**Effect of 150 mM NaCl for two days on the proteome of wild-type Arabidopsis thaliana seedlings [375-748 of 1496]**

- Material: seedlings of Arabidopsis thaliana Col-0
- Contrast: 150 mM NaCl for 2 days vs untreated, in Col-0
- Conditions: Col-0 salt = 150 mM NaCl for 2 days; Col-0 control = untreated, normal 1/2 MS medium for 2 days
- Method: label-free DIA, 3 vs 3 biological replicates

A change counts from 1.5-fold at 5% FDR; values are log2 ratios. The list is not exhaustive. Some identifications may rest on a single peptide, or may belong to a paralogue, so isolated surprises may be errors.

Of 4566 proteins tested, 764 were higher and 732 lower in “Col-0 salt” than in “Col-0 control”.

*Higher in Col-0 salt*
- Cytochrome c oxidase subunit 5b-1, mitochondrial (COX5B-1)	+1.8
- Protein decapping 5 (DCP5)	+1.8
- Polygalacturonase inhibitor 2 (PGIP2)	+1.8
- Acetate/butyrate--CoA ligase AAE7, peroxisomal (AAE7)	+1.8
- Cold shock protein 2 (CSP2)	+1.8
- S-adenosyl-L-methionine-dependent methyltransferases superfamily protein (At4g22530)	+1.8
- Homogentisate 1,2-dioxygenase (HGO)	+1.8
- Protein C2-DOMAIN ABA-RELATED 8 (CAR8)	+1.8
- Serine carboxypeptidase-like 9 (SCPL9)	+1.7
- Nitrilase 3 (NIT3)	+1.7
- Long chain acyl-CoA synthetase 8 (LACS8)	+1.7
- Soluble inorganic pyrophosphatase 5 (PPA5)	+1.7
- Pyruvate kinase (At2g36580)	+1.7
- 3-ketoacyl-CoA thiolase 1, peroxisomal (KAT1)	+1.7
- Nicotinate-nucleotide pyrophosphorylase [carboxylating], chloroplastic (QPT)	+1.7
- Aldo-keto reductase family 4 member C11 (AKR4C11)	+1.7
- Phenolic glucoside malonyltransferase 1 (PMAT1)	+1.7
- Probable carboxylesterase 13 (CXE13)	+1.7
- (thale cress) hypothetical protein (At1g21500)	+1.7
- NAD(P)-binding domain-containing protein (At5g10730)	+1.7
- Aldehyde dehydrogenase family 2 member B7, mitochondrial (ALDH2B7)	+1.7
- UMP-CMP kinase 3 (UMK3)	+1.7
- 2-hydroxyacyl-CoA lyase (HACL)	+1.7
- Delta-1-pyrroline-5-carboxylate synthase A (P5CSA)	+1.7
- Probable calcium-binding protein CML27 (CML27)	+1.7
- Trafficking protein particle complex subunit 2 (At1g80500)	+1.7
- UTP--glucose-1-phosphate uridylyltransferase 3, chloroplastic (UGP3)	+1.7
- Glutathione S-transferase U5 (GSTU5)	+1.7
- Polyadenylate-binding protein RBP47B (RBP47B)	+1.7
- Homeobox-DDT domain protein RLT3 (RLT3)	+1.7
- soluble epoxide hydrolase (At3g51000)	+1.7
- AT5G26260.1	+1.7
- UPF0496 protein At3g28270 (At3g28270)	+1.7
- Peptidyl-prolyl cis-trans isomerase (At1g26550)	+1.7
- Probable cinnamyl alcohol dehydrogenase 1 (CAD1)	+1.6
- Coatomer subunit epsilon-1 (At1g30630)	+1.6
- Adenylylsulfatase HINT1 (HINT1)	+1.6
- Glycine-rich RNA-binding protein RZ1C (RZ1C)	+1.6
- AT3G23570.1	+1.6
- AT5G11720.1	+1.6
- Aldehyde dehydrogenase family 7 member B4 (ALDH7B4)	+1.6
- WD-40 repeat-containing protein MSI2 (MSI2)	+1.6
- Dehydrin HIRD11 (HIRD11)	+1.6
- Phosphoenolpyruvate carboxylase 3 (PPC3)	+1.6
- Short-chain dehydrogenase reductase 4 (SDR4)	+1.6
- Cyclase-like protein 1 (CYCLASE1)	+1.6
- Long chain acyl-CoA synthetase 7, peroxisomal (LACS7)	+1.6
- Glucose-6-phosphate 1-dehydrogenase 6, cytoplasmic (G6PD6)	+1.6
- ATP synthase protein MI25 (ATP4)	+1.6
- Ornithine aminotransferase, mitochondrial (DELTA-OAT)	+1.6
- Flavonol 3-O-glucosyltransferase UGT89B1 (UGT89B1)	+1.6
- 2S seed storage protein 2 (AT2S2)	+1.6
- Tropinone reductase homolog At2g29340 (At2g29340)	+1.6
- AT5G64420.1	+1.5
- AT3g19120/MVI11_3 (At3g19120)	+1.5
- Branched-chain-amino-acid aminotransferase 5, chloroplastic (BCAT5)	+1.5
- Transcription termination factor MTERF5, chloroplastic (MTERF5)	+1.5
- Allene oxide cyclase 3, chloroplastic (AOC3)	+1.5
- Probable prolyl 4-hydroxylase 4 (P4H4)	+1.5
- Glutathione S-transferase U24 (GSTU24)	+1.5
- Urease accessory protein G (UREG)	+1.5
- 2-oxoglutarate (2OG) and Fe(II)-dependent oxygenase superfamily protein (At3g19000)	+1.5
- EP1-like glycoprotein 2 (At1g78830)	+1.5
- Ras-related protein RABA2c (RABA2C)	+1.5
- AT5G57860.1	+1.5
- Exocyst complex component EXO70A1 (EXO70A1)	+1.5
- T31J12.3 protein (At1g09310)	+1.5
- Ribonuclease 2 (RNS2)	+1.5
- Type II inositol polyphosphate 5-phosphatase 15 (IP5P15)	+1.5
- Polynucleotide adenylyltransferase family protein (At1g22660)	+1.5
- Transcription factor Pur-alpha 1 (PURA1)	+1.5
- Putative transferase At4g12130, mitochondrial (At4g12130)	+1.5
- Aldo-keto reductase family 4 member C8 (AKR4C8)	+1.5
- Shewanella-like protein phosphatase 1 (SLP1)	+1.5
- Aldose 1-epimerase (At3g17940)	+1.5
- DNA damage-binding protein 1b (DDB1B)	+1.5
- Bifunctional dihydrofolate reductase-thymidylate synthase 2 (THY-2)	+1.5
- UDP-sulfoquinovose synthase, chloroplastic (SQD1)	+1.5
- DEAD-box ATP-dependent RNA helicase 9, mitochondrial (RH9)	+1.5
- Outer envelope pore protein 16-1, chloroplastic (OEP161)	+1.4
- Phospholipase D delta (PLDDELTA)	+1.4
- Phosphoenolpyruvate carboxylase 1 (PPC1)	+1.4
- Beta-glucosidase 8 (BGLU8)	+1.4
- Monooxygenase 2 (MO2)	+1.4
- UDP-glycosyltransferase 74F2 (UGT74F2)	+1.4
- Formate dehydrogenase, chloroplastic/mitochondrial (FDH1)	+1.4
- Glutathione S-transferase U17 (GSTU17)	+1.4
- Uncharacterized protein At3g46280 (At3g46280)	+1.4
- Monolignol oxidoreductase AtBBE-like 13 (At1g30760)	+1.4
- Putative myrosinase 3 (TGG3)	+1.4
- Eukaryotic translation initiation factor 4B2 (EIF4B2)	+1.4
- Serine acetyltransferase 5 (SAT5)	+1.4
- Uncharacterized protein (At3g53560)	+1.4
- Nucleoside diphosphate kinase III, chloroplastic/mitochondrial (NDPK3)	+1.4
- Putative 4-hydroxy-4-methyl-2-oxoglutarate aldolase 2 (At5g16450)	+1.4
- Cathepsin B-like protease 3 (CATHB3)	+1.4
- Cytochrome P450 71A22 (CYP71A22)	+1.4
- Cell division related protein-like (At5g06110)	+1.4
- Calreticulin-3 (CRT3)	+1.4
- Uncharacterized protein (At4g13180)	+1.4
- Allene oxide cyclase 1, chloroplastic (AOC1)	+1.4
- Auxin-responsive GH3 family protein (At5g13360)	+1.4
- RGG repeats nuclear RNA binding protein A (RGGA)	+1.4
- Phosphoglycerate mutase-like protein (PGM)	+1.4
- Glycine-rich RNA-binding protein RZ1A (RZ1A)	+1.4
- Probable methyltransferase PMT25 (At2g34300)	+1.4
- Myrosinase 2 (TGG2)	+1.4
- Histone deacetylase 5 (HDA5)	+1.4
- Elongation factor Ts, mitochondrial (EFTS)	+1.4
- Pantothenate kinase (At4g35360)	+1.4
- Serine/arginine-rich splicing factor SR30 (SR30)	+1.4
- cAMP-regulated phosphoprotein 19-related protein (At1g69510)	+1.4
- Beta-glucosidase 22 (BGLU22)	+1.4
- AT5G66200.1	+1.4
- Protein LPA3 (LPA3)	+1.4
- Pentatricopeptide repeat-containing protein At4g38150 (At4g38150)	+1.4
- Long-chain-alcohol oxidase FAO4B (FAO4B)	+1.4
- Eukaryotic translation initiation factor 4B1 (EIF4B1)	+1.4
- Chloroplastic ATP-dependent Clp protease proteolytic subunit 1 (clpP1)	+1.4
- 2-oxoglutarate dehydrogenase, E1 component (At5g65750)	+1.3
- Cytochrome c oxidase subunit 6a, mitochondrial (COX6A)	+1.3
- Flavin-containing monooxygenase FMO GS-OX5 (FMOGS-OX5)	+1.3
- Indole-3-glycerol phosphate synthase, chloroplastic (IGPS)	+1.3
- AT1G49670.1	+1.3
- Disease resistance family protein / LRR family protein (At2g34930)	+1.3
- Spermidine synthase 1 (SPDSYN1)	+1.3
- ABC transporter F family member 1 (ABCF1)	+1.3
- Eukaryotic peptide chain release factor subunit 1-1 (ERF1-1)	+1.3
- AT3G07720.1	+1.3
- (thale cress) hypothetical protein (At5g53330)	+1.3
- (thale cress) hypothetical protein (At3g47610)	+1.3
- Protein disulfide isomerase-like 1-1 (PDIL1-1)	+1.3
- Leucine-rich repeat protein FLOR 1 (FLR1)	+1.3
- Polyadenylate-binding protein-interacting protein 4 (CID4)	+1.3
- Bifunctional protein FolD 2 (FOLD2)	+1.3
- Probable thiol methyltransferase 2 (HOL3)	+1.3
- Ras-related protein RABA1a (RABA1A)	+1.3
- Arogenate dehydrogenase 2, chloroplastic (TYRAAT2)	+1.3
- glucose-6-phosphate 1-epimerase (At3g01590)	+1.3
- Protein C2-DOMAIN ABA-RELATED 7 (CAR7)	+1.3
- Multiple organellar RNA editing factor 1, mitochondrial (MORF1)	+1.3
- Alpha/beta-Hydrolases superfamily protein (At1g29840)	+1.3
- Probable prolyl 4-hydroxylase 7 (P4H7)	+1.3
- ADP-ribosylation factor GTPase-activating protein AGD12 (AGD12)	+1.3
- AT1G09850.1	+1.3
- ACT domain-containing protein ACR12 (ACR12)	+1.3
- Transmembrane 9 superfamily member 1 (TMN1)	+1.3
- Putative cysteine-rich receptor-like protein kinase 9 (CRK9)	+1.2
- Succinate dehydrogenase [ubiquinone] flavoprotein subunit 1, mitochondrial (SDH1-1)	+1.2
- Protein TEEBE (TEB)	+1.2
- Glycerophosphodiester phosphodiesterase GDPDL3 (GDPDL3)	+1.2
- Exosome complex component RRP45B (RRP45B)	+1.2
- RGG repeats nuclear RNA binding protein B (RGGB)	+1.2
- (thale cress) hypothetical protein (At1g30300)	+1.2
- Ubiquitin C-terminal hydrolase 13 (UBP13)	+1.2
- Cysteine proteinase inhibitor 4 (CYS4)	+1.2
- Plant UBX domain-containing protein 3 (PUX3)	+1.2
- GDP-mannose 4,6 dehydratase 1 (GMD1)	+1.2
- Probable protein phosphatase 2C 59 (WIN2)	+1.2
- Peptide methionine sulfoxide reductase B5 (MSRB5)	+1.2
- AT4g39150/T22F8_50 (At4g39150)	+1.2
- Calcium-dependent protein kinase 3 (CPK3)	+1.2
- glucose-6-phosphate 1-epimerase (At5g57330)	+1.2
- AT5G43960.1	+1.2
- Subtilisin-like protease SBT1.7 (SBT1.7)	+1.2
- NAD-dependent epimerase/dehydratase domain-containing protein (At5g19440)	+1.2
- Peroxisomal acyl-coenzyme A oxidase 1 (ACX1)	+1.2
- AT5G23890 protein (At5g23890)	+1.2
- Dolichyl-diphosphooligosaccharide--protein glycosyltransferase 48 kDa subunit (OST48)	+1.2
- Non-canonical heme oxygenase HOZ, chloroplastic (HOZ)	+1.2
- Berberine bridge enzyme-like 16 (At2g34810)	+1.2
- Jacalin-related lectin 4 (JAL4)	+1.2
- Aldo-keto reductase family 4 member C10 (AKR4C10)	+1.2
- Inositol-3-phosphate synthase isozyme 1 (IPS1)	+1.2
- Gamma-soluble NSF attachment protein (GSNAP)	+1.2
- Feruloyl CoA ortho-hydroxylase 1 (F6'H1)	+1.2
- Phospholipase D alpha 2 (PLDALPHA2)	+1.2
- MICOS complex subunit MIC60, mitochondrial (MIC60)	+1.2
- Guanylate kinase 3, chloroplastic (GK3)	+1.2
- Reticulon-like protein B8 (RTNLB8)	+1.2
- Short-chain dehydrogenase/reductase SDRA (SDRA)	+1.2
- Cold shock domain-containing protein 4 (CSP4)	+1.2
- Germin-like protein subfamily 2 member 1 (GLP4)	+1.2
- Mitogen-activated protein kinase 6 (MPK6)	+1.2
- FG-GAP repeat-containing protein (At3g51050)	+1.2
- Uncharacterized protein At4g02860 (At4g02860)	+1.2
- NADPH:quinone oxidoreductase (NQR)	+1.2

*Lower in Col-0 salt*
- Iron-sulfur cluster assembly SufBD family protein ABCI8, chloroplastic (ABCI8)	-1.7
- Large ribosomal subunit protein uL15y (RPL27AB)	-1.7
- Uroporphyrinogen decarboxylase 2, chloroplastic (HEME2)	-1.7
- Pentatricopeptide repeat-containing protein At1g02150 (At1g02150)	-1.7
- Lycopene beta cyclase, chloroplastic (LCY1)	-1.7
- Lectin-like protein At3g16530 (At3g16530)	-1.7
- Protein disulfide isomerase pTAC5, chloroplastic (PTAC5)	-1.7
- Small ribosomal subunit protein uS19c (rps19)	-1.7
- Thioredoxin X, chloroplastic (ATHX)	-1.7
- S-adenosylmethionine carrier 1, chloroplastic/mitochondrial (SAMC1)	-1.7
- Protein CHROMATIN REMODELING 4 (CHR4)	-1.7
- Ferredoxin-thioredoxin reductase catalytic chain, chloroplastic (FTRC)	-1.6
- Ethylene-responsive transcription factor ERF011 (ERF011)	-1.6
- ATP synthase subunit b, chloroplastic (atpF)	-1.6
- 1-aminocyclopropane-1-carboxylate oxidase homolog 6 (At1g04350)	-1.6
- 15-cis-phytoene desaturase, chloroplastic/chromoplastic (PDS)	-1.6
- Probable protein phosphatase 2C 26 (At2g30170)	-1.6
- Small ribosomal subunit protein bS6c (RPS6)	-1.6
- Small ribosomal subunit protein uS11c (rps11)	-1.6
- RNA polymerase II C-terminal domain phosphatase-like 1 (CPL1)	-1.6
- Large ribosomal subunit protein uL30y (RPL7B)	-1.6
- Chlorophyll a-b binding protein 6, chloroplastic (LHCA1)	-1.6
- Oxygen-evolving enhancer protein 2-1, chloroplastic (PSBP1)	-1.6
- Phototropin-1 (PHOT1)	-1.6
- Uncharacterized protein At1g21065 (At1g21065)	-1.6
- Peptidyl-prolyl cis-trans isomerase FKBP13, chloroplastic (FKBP13)	-1.6
- Protein FLUORESCENT IN BLUE LIGHT, chloroplastic (FLU)	-1.6
- Protein PLASTID TRANSCRIPTIONALLY ACTIVE 16, chloroplastic (PTAC16)	-1.6
- Zeta-carotene desaturase, chloroplastic/chromoplastic (ZDS1)	-1.6
- Large ribosomal subunit protein eL18x (RPL18C)	-1.6
- Large ribosomal subunit protein uL14c (rpl14)	-1.6
- Initiation factor 4F subunit (DUF1350) (At3g43540)	-1.6
- Tetraketide alpha-pyrone reductase 1 (TKPR1)	-1.6
- Dormancy-associated protein homolog 1 (DRMH1)	-1.5
- NAD(P)H-quinone oxidoreductase subunit S, chloroplastic (ndhS)	-1.5
- Histone H2B.1 (At1g07790)	-1.5
- Uncharacterized protein At5g06220 (At5g06220)	-1.5
- Large ribosomal subunit protein eL34z (RPL34A)	-1.5
- Small ribosomal subunit protein bS1c (RPS1)	-1.5
- Photosynthetic NDH subunit of lumenal location 2, chloroplastic (PNSL2)	-1.5
- NAD(P)H-quinone oxidoreductase subunit N, chloroplastic (ndhN)	-1.5
- Large ribosomal subunit protein uL4y (RPL4D)	-1.5
- Membrane metalloprotease ARASP, chloroplastic (ARASP)	-1.5
- Aspartyl protease AED3 (AED3)	-1.5
- Inorganic phosphate transporter 2-1, chloroplastic (PHT2-1)	-1.5
- Probably inactive leucine-rich repeat receptor-like protein kinase At3g28040 (At3g28040)	-1.5
- AT5G17170.1	-1.5
- NAD(P)H-quinone oxidoreductase subunit H, chloroplastic (ndhH)	-1.5
- Cytochrome b6 (petB)	-1.5
- Plastid division protein PDV2 (PDV2)	-1.5
- Tubulin beta-5 chain (TUBB5)	-1.5
- Probable galactinol--sucrose galactosyltransferase 6 (RFS6)	-1.5
- PsbP domain-containing protein 5, chloroplastic (PPD5)	-1.5
- Thylakoid lumenal protein TL20.3, chloroplastic (TL20.3)	-1.5
- Small ribosomal subunit protein cS22 (PSRP2)	-1.5
- At1g49750 (At1g49750)	-1.5
- Probable pectate lyase 20 (At5g48900)	-1.5
- Xyloglucan endotransglucosylase/hydrolase protein 4 (XTH4)	-1.5
- BAG family molecular chaperone regulator 7 (BAG7)	-1.5
- AT5G08540.1	-1.5
- 22 kDa peroxisomal membrane protein (At2g14860)	-1.5
- Protein MANNAN SYNTHESIS-RELATED 2 (MSR2)	-1.5
- Uncharacterized protein At1g32520 (At1g32520)	-1.5
- Peroxidase 44 (PER44)	-1.5
- Probable starch synthase 4, chloroplastic/amyloplastic (SS4)	-1.5
- GPI inositol-deacylase (At5g17670)	-1.5
- Phosphomethylpyrimidine synthase, chloroplastic (THIC)	-1.5
- AB hydrolase-1 domain-containing protein (At5g38520)	-1.5
- Ascorbate transporter, chloroplastic (PHT4;4)	-1.5
- Peptidase A1 domain-containing protein (At1g66180)	-1.5
- NAD(P)H-quinone oxidoreductase subunit 5, chloroplastic (ndhF)	-1.4
- Large ribosomal subunit protein bL9c (At5g53070)	-1.4
- Protein BRASSINOSTEROID INSENSITIVE 1 (BRI1)	-1.4
- Divinyl chlorophyllide a 8-vinyl-reductase, chloroplastic (DVR)	-1.4
- Photosynthetic NDH subunit of lumenal location 3, chloroplastic (PNSL3)	-1.4
- Photosystem I reaction center subunit II-1, chloroplastic (psaD1)	-1.4
- Thiol-disulfide oxidoreductase LTO1 (LTO1)	-1.4
- Zinc transporter 2 (ZIP2)	-1.4
- Uncharacterized protein (At1g33810)	-1.4
- Light-regulated protein 1, chloroplastic (LIR1)	-1.4
- sn-2 acyl-lipid omega-3 desaturase (ferredoxin), chloroplastic (FAD7)	-1.4
- Large ribosomal subunit protein uL24z (RPL26A)	-1.4
- Pentatricopeptide repeat-containing protein At5g46580, chloroplastic (At5g46580)	-1.4
- Photosystem II CP43 reaction center protein (psbC)	-1.4
- Small ribosomal subunit protein uS9c (RPS9)	-1.4
- Leucine-rich repeat-containing N-terminal plant-type domain-containing protein (At5g12940)	-1.4
- Plant UBX domain-containing protein 1 (PUX1)	-1.4
- DExH-box ATP-dependent RNA helicase DExH15 chloroplastic (ISE2)	-1.4
- Translation initiation factor IF3-2, chloroplastic (IF3-2)	-1.4
- GDSL esterase/lipase At5g45950 (At5g45950)	-1.4
- Carotene epsilon-monooxygenase, chloroplastic (CYP97C1)	-1.4
- K(+) efflux antiporter 1, chloroplastic (KEA1)	-1.4
- Berberine bridge enzyme-like 26 (At5g44400)	-1.4
- Protein HIGH CHLOROPHYLL FLUORESCENCE PHENOTYPE 244, chloroplastic (HCF244)	-1.4
- Beta carbonic anhydrase 1, chloroplastic (BCA1)	-1.4
- Protein TIC 214 (TIC214)	-1.4
- Ribulose bisphosphate carboxylase/oxygenase activase, chloroplastic (RCA)	-1.4
- Ferredoxin C 1, chloroplastic (FDC1)	-1.4
- Probable inactive receptor kinase At1g27190 (At1g27190)	-1.4
- ATP-dependent zinc metalloprotease FTSH 2, chloroplastic (FTSH2)	-1.4
- Cytochrome b561 and DOMON domain-containing protein At4g12980 (At4g12980)	-1.4
- Probable aquaporin TIP2-2 (TIP2-2)	-1.4
- ATP-dependent zinc metalloprotease FTSH 11, chloroplastic/mitochondrial (FTSH11)	-1.4
- Pentatricopeptide repeat-containing protein At3g53700, chloroplastic (MEE40)	-1.4
- DUF7081 domain-containing protein (At3g22520)	-1.4
- Uncharacterized protein At2g32640 (At2g32640)	-1.4
- Histone H4 (At1g07660)	-1.4
- Small ribosomal subunit protein eS17z (RPS17A)	-1.3
- Glycine dehydrogenase (decarboxylating) 1, mitochondrial (GLDP1)	-1.3
- Photosynthetic NDH subunit of lumenal location 1, chloroplastic (PNSL1)	-1.3
- GTP-binding protein BRASSINAZOLE INSENSITIVE PALE GREEN 2, chloroplastic (BPG2)	-1.3
- Maf-like protein (At2g25500)	-1.3
- Large ribosomal subunit protein uL30w (RPL7D)	-1.3
- ATP-dependent Clp protease proteolytic subunit 5, chloroplastic (CLPP5)	-1.3
- Uncharacterized methyltransferase At1g78140, chloroplastic (At1g78140)	-1.3
- Uncharacterized TPR repeat-containing protein At1g05150 (At1g05150)	-1.3
- Leucine-rich repeat (LRR) family protein (At1g33600)	-1.3
- Ferredoxin-thioredoxin reductase subunit A2, chloroplastic (FTRA2)	-1.3
- UDP-glycosyltransferase 72E1 (UGT72E1)	-1.3
- Histone H3.1 (HTR2)	-1.3
- Large ribosomal subunit protein eL24y (RPL24B)	-1.3
- At1g54500/F20D21_31 (At1g54500)	-1.3
- DUF1995 domain protein, putative (DUF1995) (At5g27560)	-1.3
- Rhodanese/Cell cycle control phosphatase superfamily protein (At3g59780)	-1.3
- Uncharacterized aarF domain-containing protein kinase At5g05200, chloroplastic (At5g05200)	-1.3
- Photosystem II D2 protein (psbD)	-1.3
- AT1G19740.1	-1.3
- AT5G03880.1	-1.3
- Hypersensitive-induced response protein 4 (HIR4)	-1.3
- Probable ADP-ribosylation factor GTPase-activating protein AGD14 (AGD14)	-1.3
- Protein LOW PSII ACCUMULATION 1, chloroplastic (LPA1)	-1.3
- Protein-ribulosamine 3-kinase, chloroplastic (At3g61080)	-1.3
- Large ribosomal subunit protein uL13y (RPL13AB)	-1.3
- Protein MAINTENANCE OF PSII UNDER HIGH LIGHT 1 (MPH1)	-1.3
- Copper transport protein CCH (CCH)	-1.3
- Photosystem II CP47 reaction center protein (psbB)	-1.3
- Chlorophyll a-b binding protein CP29.2, chloroplastic (LHCB4.2)	-1.3
- tRNA dimethylallyltransferase 9 (IPT9)	-1.3
- Flavin mononucleotide hydrolase 1, chloroplatic (FHY1)	-1.3
- Protochlorophyllide reductase C, chloroplastic (PORC)	-1.3
- Probable inactive purple acid phosphatase 29 (PAP29)	-1.3
- SH3 domain-containing protein 1 (SH3P1)	-1.3
- Nucleusenvelope protein (At2g43630)	-1.3
- Thermosome subunit gamma (At5g19540)	-1.3
- Expressed protein (At2g33845)	-1.3
- CDK5RAP1-like protein (At4g36390)	-1.3
- Photosystem I P700 chlorophyll a apoprotein A1 (psaA)	-1.3
- phosphoglucomutase (alpha-D-glucose-1,6-bisphosphate-dependent) (At1g70820)	-1.3
- At1g01640 (At3g01790)	-1.3
- Histidine-containing phosphotransfer protein 3 (AHP3)	-1.3
- CDGSH iron-sulfur domain-containing protein NEET (NEET)	-1.3
- Magnesium-chelatase subunit ChlI-1, chloroplastic (CHLI1)	-1.3
- Probable ubiquitin-conjugating enzyme E2 18 (UBC18)	-1.3
- 7-hydroxymethyl chlorophyll a reductase, chloroplastic (HCAR)	-1.3
- Photosystem I P700 chlorophyll a apoprotein A2 (psaB)	-1.3
- NAD(P)H-quinone oxidoreductase subunit I, chloroplastic (ndhI)	-1.3
- Protein PAM68, chloroplastic (PAM68)	-1.3
- Microtubule-associated protein 70-4 (MAP70.4)	-1.3
- Small ribosomal subunit protein uS4z (RPS9B)	-1.3
- Photosystem I chlorophyll a/b-binding protein 3-1, chloroplastic (LHCA3)	-1.3
- Pentatricopeptide repeat-containing protein At4g31850, chloroplastic (PGR3)	-1.2
- Phosphorylase superfamily protein (At4g24350)	-1.2
- Magnesium protoporphyrin IX methyltransferase, chloroplastic (CHLM)	-1.2
- Probable methyltransferase PMT18 (At1g33170)	-1.2
- Ubiquitin-conjugating enzyme E2 4 (UBC4)	-1.2
- Uncharacterized protein At3g52155, chloroplastic (At3g52155)	-1.2
- Alpha/beta-Hydrolases superfamily protein (At3g10840)	-1.2
- (thale cress) hypothetical protein (At2g36835)	-1.2
- Uncharacterized protein At3g21300 (At3g21300)	-1.2
- Golgin candidate 5 (GC5)	-1.2
- Protein REDUCED CHLOROPLAST COVERAGE 1 (REC1)	-1.2
- Uncharacterized protein AT4g09040 (At4g09040)	-1.2
- Tetratricopeptide repeat domain-containing protein PYG7, chloroplastic (PYG7)	-1.2
- Glutamate--glyoxylate aminotransferase 1 (GGAT1)	-1.2
- Glycine dehydrogenase (decarboxylating) 2, mitochondrial (GLDP2)	-1.2
- Leucine-rich repeat-containing N-terminal plant-type domain-containing protein (At3g20820)	-1.2
- Plastocyanin major isoform, chloroplastic (DRT112)	-1.2
- Protein LUTEIN DEFICIENT 5, chloroplastic (CYP97A3)	-1.2
- Hypersensitive-induced response protein 3 (HIR3)	-1.2
- 1-deoxy-D-xylulose-5-phosphate synthase, chloroplastic (DXS)	-1.2
- Histone deacetylase 14, chloroplastic (HDA14)	-1.2
- Peroxidase 23 (PER23)	-1.2
- Beta-D-xylosidase 4 (BXL4)	-1.2
- Ribulose-5-phosphate-3-epimerase, chloroplastic (RPE)	-1.2
- Pentatricopeptide repeat-containing protein At3g59040 (At3g59040)	-1.2
- Hypersensitive-induced response protein 1 (HIR1)	-1.2
- Probable cysteine protease RDL5 (RDL5)	-1.2